== Gallus gallus DNA replication licensing factor MCM3 (MCM3) ==

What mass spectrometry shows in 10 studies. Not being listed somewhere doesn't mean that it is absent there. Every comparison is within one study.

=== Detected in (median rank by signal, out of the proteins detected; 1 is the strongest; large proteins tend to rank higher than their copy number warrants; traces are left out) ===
- bursa of Fabricius (Gallus gallus with Reticuloendotheliosis virus) — no. 89 of 5600 (1 study)
- DT40 cells — no. 160 of 5100 (2 studies, 140 to 180)
- chondrogenic micromass culture — no. 550 of 5900 (1 study)
- midbrain — no. 580 of 5800 (1 study)
- DF-1 cells — no. 500 of 2800 (1 study)
- DF-1 cells (Gallus gallus with Infectious bursal disease virus) — no. 510 of 2900 (1 study)
- embryonic fibroblasts — no. 1100 of 2300 (1 study)
- brain — no. 2700 of 6300 (1 study)

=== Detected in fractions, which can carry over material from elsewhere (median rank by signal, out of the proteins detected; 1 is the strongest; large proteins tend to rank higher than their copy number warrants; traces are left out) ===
- DT40 cells, chromatin — no. 86 of 4200 (1 study)

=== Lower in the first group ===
- day 15 vs day 1 of chondrogenic culture, in chondrogenic micromass cultures from chicken embryonic limb bud chondroprogenitor cells: 16x (n=3)
- day 6 vs day 1 of chondrogenic culture, in chondrogenic micromass cultures from chicken embryonic limb bud chondroprogenitor cells: 5.4x (n=3)

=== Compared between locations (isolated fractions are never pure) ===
- migrasomes (collagen) vs cell body, in Gallus gallus embryo cells: 1.5x higher (n=3)

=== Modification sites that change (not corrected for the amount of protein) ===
- S673+T675 phosphorylation (Q5ZMN2): diapause (cold storage at 16 °C for about a week) vs fresh, in chicken embryos (blastoderm): 1.3x higher (n=3)